**BTB/POZ domain-containing protein KCTD12 (Kctd12), Mus musculus (entries 1 to 208 of 416)**

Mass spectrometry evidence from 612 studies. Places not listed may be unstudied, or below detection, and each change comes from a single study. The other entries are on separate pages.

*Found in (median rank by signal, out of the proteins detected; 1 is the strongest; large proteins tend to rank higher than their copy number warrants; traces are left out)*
  microglia  #110 of 5600 (10 studies, middle half 78 to 240)
  nucleus pulposus  #110 of 4300 (1 study)
  cortical GFP-negative cells  #120 of 3900 (2 studies, 72 to 170)
  colon tuft cells  #56 of 830 (1 study)
  cultured microglia  #220 of 7000 (1 study)
  spinal cord macrophages  #240 of 8400 (1 study)
  dentate gyrus  #230 of 3800 (2 studies, 140 to 320)
  bone marrow inflammatory monocytes  #330 of 6700 (1 study)
  olfactory bulb  #270 of 3600 (3 studies, 180 to 300)
  MutuDC cells  #370 of 6400 (1 study)
  macrophages  #350 of 5500 (2 studies, 230 to 470)
  NCU10K cells  #290 of 3600 (1 study)
  bone marrow monocytes  #320 of 4100 (1 study)
  peritoneal macrophages  #410 of 6800 (1 study)
  glomerular endothelial cells  #330 of 4000 (1 study)
  bone marrow neutrophils  #370 of 3700 (4 studies, 120 to 880)
  splenic red pulp macrophages  #520 of 6400 (1 study)
  gonadal white adipocytes  #580 of 7600 (1 study)
  spleen B cells  #550 of 5900 (2 studies, 510 to 600)
  cochlea  #260 of 1300 (1 study)
  trachea  #260 of 1300 (1 study)
  hippocampal neurons  #640 of 7300 (2 studies, 530 to 750)
  dorsal root ganglion macrophages  #340 of 1900 (1 study)
  bone marrow-derived macrophages  #490 of 3600 (13 studies, middle half 440 to 570)
  hepatocellular carcinoma tumor  #280 of 1100 (1 study)
  lens fiber cells  #410 of 2300 (1 study)
  periodontal ligament  #200 of 500 (1 study)
  forearm bone  #710 of 6400 (1 study)
  cerebellum  #530 of 3500 (12 studies, middle half 400 to 620)
  lineage-negative bone marrow cells  #560 of 4000 (1 study)
  peritoneal exudate cells  #630 of 4700 (1 study)
  spleen  #720 of 6100 (13 studies, middle half 650 to 870)
  Purkinje cells  #480 of 2600 (1 study)
  lung neutrophils  #600 of 4000 (2 studies, 270 to 920)
  preosteoclasts  #700 of 5600 (1 study)
  calvaria  #640 of 4600 (1 study)
  Hoxb8-derived neutrophils  #600 of 3900 (1 study)
  bone marrow-derived dendritic cells  #510 of 2900 (2 studies, 440 to 590)
  pelvis  #750 of 6100 (1 study)
  forepaw  #580 of 3500 (1 study)
  inhibitory forebrain neurons  #610 of 3800 (1 study)
  subcutaneous adipose tissue  #820 of 6200 (2 studies, 560 to 1100)
  subcutaneous white adipose tissue  #820 of 6100 (3 studies, 610 to 940)
  glomeruli  #1100 of 9700 (1 study)
  bone marrow-derived dendritic cells (Mus musculus with Murine coronavirus)  #540 of 2600 (1 study)
  hippocampus  #690 of 4100 (47 studies, middle half 540 to 1000)
  frontal cortex  #800 of 5400 (2 studies, 670 to 940)
  bone marrow pro/pre-B cells  #710 of 4200 (1 study)
  blood myeloid cells  #870 of 6000 (1 study)
  femur  #690 of 3700 (2 studies, 620 to 760)
  alveolar macrophages  #720 of 4000 (1 study)
  bone marrow-derived macrophages (Mus musculus with Mycobacterium avium)  #530 of 2100 (1 study)
  neuroblastoma tumor  #1100 of 8200 (2 studies, 970 to 1100)
  synovial fluid  #520 of 2000 (1 study)
  tear fluid  #420 of 1300 (2 studies, 350 to 500)
  cardiac outflow tract  #930 of 6200 (1 study)
  forebrain  #810 of 4700 (2 studies, 790 to 830)
  bone marrow  #790 of 4400 (4 studies, 620 to 1200)
  tail tendon  #570 of 2300 (1 study)
  circle of Willis  #760 of 4000 (1 study)
  cerebral microvessels  #580 of 2300 (1 study)
  striatum  #870 of 5100 (9 studies, middle half 840 to 1000)
  activated B cells  #1100 of 7800 (2 studies, 730 to 1400)
  liver-recruited macrophages  #830 of 4600 (1 study)
  marginal zone B cells  #860 of 4900 (1 study)
  hematopoietic stem cells  #880 of 5100 (2 studies, 860 to 900)
  splenic marginal zone B cells  #870 of 4900 (1 study)
  jejunum  #920 of 5400 (3 studies, 660 to 1100)
  dentate gyrus granule cell layer  #760 of 3700 (1 study)
  hippocampal slice culture  #530 of 1800 (1 study)
  liver endothelial cells  #850 of 4100 (1 study)
  B cells  #1000 of 6000 (3 studies, 500 to 1200)
  midbrain  #950 of 5100 (1 study)
  pre-B cells  #740 of 3000 (2 studies, 630 to 840)
  fibroblasts  #1200 of 7900 (1 study)
  visceral adipose tissue  #1100 of 6300 (2 studies, 1100 to 1200)
  monocytic MDSCs  #620 of 1900 (1 study)
  lung  #1100 of 5400 (20 studies, middle half 820 to 1400)
  glomerulus  #940 of 4200 (5 studies, 840 to 1900)
  lung tumor  #1000 of 5000 (2 studies, 880 to 1200)
  proximal colon  #1100 of 5900 (1 study)
  kidney glomerulus  #1400 of 8800 (1 study)
  brain endothelial cells  #820 of 3100 (7 studies, 190 to 2000)
  paw skin  #1200 of 6900 (2 studies)
  immortalized bone marrow-derived macrophages  #1000 of 4400 (5 studies, 780 to 2400)
  J774A.1 cells  #1200 of 5900 (1 study)
  embryo head  #1300 of 7400 (1 study)
  adipose tissue  #1300 of 6500 (1 study)
  hippocampal CA pyramidal cell layer  #960 of 3800 (1 study)
  sublingual gland  #980 of 3900 (1 study)
  stomach  #1400 of 7700 (3 studies, 1200 to 2200)
  intestinal dendritic cells  #380 of 580 (1 study)
  gonadal adipose tissue  #1300 of 6400 (1 study)
  natural killer cells  #1100 of 4600 (1 study)
  corpus callosum  #1200 of 5100 (2 studies, 880 to 1400)
  colon secretory progenitor cells  #550 of 1100 (1 study)
  lung endothelial cells  #490 of 900 (1 study)
  AML cells  #1200 of 5600 (1 study)
  cultured hippocampal neurons  #1100 of 4400 (1 study)
  BV-2 cells  #1300 of 6200 (3 studies, 1300 to 2600)
  astrocytes  #1400 of 6800 (2 studies, 660 to 2100)
  Paneth cells (Mus musculus with Salmonella enterica)  #1100 of 4600 (1 study)
  back skin  #1000 of 3600 (1 study)
  thoracic aorta  #1100 of 4400 (2 studies, 360 to 1900)
  epididymal white adipose tissue  #1200 of 4800 (5 studies, 540 to 2300)
  blood progenitor cells  #1600 of 8300 (1 study)
  pancreatic islets  #1300 of 5900 (5 studies, 930 to 1700)
  BMA3.1A7 cells  #1300 of 5500 (1 study)
  mammary xenograft tumor (Homo sapiens with Mus musculus)  #1600 of 8100 (1 study)
  brain  #1300 of 5100 (41 studies, middle half 1100 to 1400)
  ascites  #680 of 1500 (2 studies, 660 to 700)
  distal colon  #1400 of 6000 (1 study)
  cortex  #1000 of 3400 (4 studies, 37 to 1300)
  fetal liver HSPCs  #1100 of 3800 (1 study)
  blood plasma  #740 of 1700 (2 studies, 660 to 820)
  thymus  #1600 of 7800 (3 studies, 1300 to 2300)
  intestine  #1400 of 6000 (4 studies, 770 to 1800)
  muscle  #1100 of 3500 (1 study)
  Hepa 1-6 cells  #1500 of 6100 (2 studies, 1100 to 1900)
  nucleus accumbens  #780 of 1700 (4 studies, 560 to 1100)
  brainstem  #1300 of 5000 (2 studies, 890 to 1800)
  ileum  #760 of 1600 (3 studies, 470 to 840)
  primary neurons  #1800 of 9200 (1 study)
  colon (Mus musculus with Citrobacter rodentium)  #1300 of 4700 (1 study)
  cecum  #1300 of 4200 (1 study)
  cortical neurons  #1400 of 5200 (8 studies, middle half 1200 to 1900)
  cortical neurons (Mus musculus with West Nile virus)  #1400 of 4800 (1 study)
  sciatic nerve  #1600 of 6400 (5 studies, 1100 to 2100)
  bone marrow stromal cells  #560 of 800 (1 study)
  submandibular gland  #1200 of 3900 (1 study)
  brown adipose tissue  #1300 of 4500 (10 studies, middle half 1000 to 1500)
  cecal submucosal edema  #910 of 2100 (1 study)
  forebrain excitatory neurons  #1400 of 4700 (1 study)
  intestinal smooth muscle  #640 of 960 (1 study)
  Paneth cells  #1400 of 4600 (1 study)
  aorta  #1100 of 2800 (6 studies, 600 to 1300)
  γδT17 cells  #1600 of 6100 (1 study)
  prefrontal cortex  #1600 of 5600 (4 studies, 1300 to 2100)
  bronchoalveolar lavage fluid  #910 of 1900 (2 studies, 350 to 1500)
  calvarial osteoblasts  #1500 of 4800 (1 study)
  thalamus  #1500 of 5200 (2 studies, 980 to 2100)
  kidney  #1500 of 5100 (24 studies, middle half 1200 to 1900)
  large intestine  #1900 of 7300 (1 study)
  cornea  #740 of 1100 (1 study)
  liver sinusoidal endothelial cells  #1800 of 6500 (1 study)
  spinal cord neural stem cells  #1600 of 5400 (1 study)
  cerebral cortex  #1500 of 4500 (15 studies, middle half 1200 to 1900)
  small mesenteric artery  #730 of 1100 (1 study)
  colon  #1300 of 3400 (11 studies, middle half 1100 to 1500)
  skin  #1100 of 2600 (4 studies, 850 to 1400)
  kidney abscess (Mus musculus with Staphylococcus aureus)  #1000 of 2100 (1 study)
  immortalized macrophages  #1300 of 3400 (2 studies, 940 to 1700)
  ovary  #1900 of 6900 (2 studies, 1800 to 1900)
  caudate putamen  #870 of 1500 (1 study)
  hypothalamus  #1600 of 5000 (8 studies, middle half 1300 to 1700)
  small intestine  #1800 of 6000 (2 studies, 1500 to 2100)
  embryonic fibroblasts  #1900 of 6400 (15 studies, middle half 1400 to 3100)
  dorsal root ganglion  #2100 of 7900 (3 studies, 1600 to 2600)
  embryonic cerebral cortex  #2000 of 6200 (2 studies, 1200 to 2700)
  back skin dermis  #1100 of 1900 (1 study)
  pancreatic epithelial cells  #1800 of 5400 (1 study)
  testis  #1900 of 5900 (7 studies, 1000 to 2200)
  pancreas  #2200 of 7400 (2 studies, 1800 to 2600)
  medial forebrain bundle  #990 of 1500 (1 study)
  LSK hematopoietic stem and progenitor cells  #1000 of 1500 (1 study)
  kidney (Mus musculus with Mouse kidney parvovirus)  #1200 of 2100 (1 study)
  tendon  #1400 of 3000 (2 studies, 730 to 2100)
  IMG microglial cells  #2300 of 7700 (2 studies, 2200 to 2400)
  saliva  #1400 of 2700 (1 study)
  cortical cultures  #1800 of 4200 (1 study)
  spinal cord  #1600 of 3400 (4 studies, 950 to 2500)
  tibialis anterior muscle  #1500 of 3000 (1 study)
  skeletal muscle  #1700 of 3800 (8 studies, middle half 1400 to 2300)
  podocytes  #2400 of 7400 (1 study)
  diaphragm  #2200 of 6100 (1 study)
  Hoxb8 progenitor cells  #2000 of 4800 (1 study)
  cortico-hippocampal neurons  #1800 of 3800 (1 study)
  Hoxb8-FL cells  #1500 of 2600 (1 study)
  cerebrospinal fluid  #1400 of 2500 (2 studies, 1400 to 1500)
  abscess interface (Mus musculus with Staphylococcus aureus)  #1400 of 2200 (1 study)
  cortical astrocytes  #2400 of 6500 (1 study)
  spermatogonia  #2500 of 7300 (1 study)
  cortical cultures (Mus musculus with Human alphaherpesvirus 1)  #1900 of 4100 (1 study)
  peritoneal mast cells  #2000 of 4700 (1 study)
  mixed forebrain culture  #1700 of 3300 (1 study)
  hematopoietic progenitor cells  #2400 of 6600 (1 study)
  liver  #2200 of 5400 (62 studies, middle half 1900 to 2700)
  tenocytes  #2400 of 6200 (1 study)
  intestinal epithelial cells  #2600 of 7300 (1 study)
  B16 cells  #2300 of 5600 (1 study)
  preMegE bone marrow progenitors  #2000 of 4200 (1 study)
  spleen T cells  #1800 of 3300 (1 study)
  muscle stem cells  #2400 of 5900 (2 studies, 1700 to 3000)
  kidney tubules  #2500 of 6100 (2 studies, 2400 to 2500)
  RAW264.7 cells  #2200 of 4900 (3 studies, 470 to 3100)
  right ventricle  #2300 of 5000 (2 studies, 2100 to 2500)
  left ventricle  #2300 of 4900 (3 studies, 2000 to 2400)
  medial prefrontal cortex  #1600 of 2400 (1 study)
  alveolar type 2 cells  #2000 of 3700 (1 study)
  superior mesenteric artery  #1600 of 2400 (1 study)
  heart  #2200 of 4500 (22 studies, middle half 1800 to 2500)
  neocortex  #2400 of 5100 (1 study)
  left atrium  #2500 of 5300 (2 studies, 2400 to 2500)
  prostate  #1900 of 3100 (2 studies, 1700 to 2100)
  neural progenitor cells  #2200 of 4300 (2 studies, 580 to 3900)
  MIN6 cells  #3100 of 8300 (1 study)
  ventral tegmental area  #2000 of 3200 (1 study)
  intestinal crypts  #2200 of 3800 (2 studies, 1600 to 2700)